Title: Daphnia magna APZ42_019003 Sulfide quinone reductase

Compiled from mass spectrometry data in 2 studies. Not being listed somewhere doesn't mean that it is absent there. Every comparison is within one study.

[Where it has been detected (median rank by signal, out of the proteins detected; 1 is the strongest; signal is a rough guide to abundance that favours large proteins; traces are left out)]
gut: #440 of 5000 (1 study)
whole body: #940 of 4400 (1 study)
whole organism: #970 of 2300 (1 study)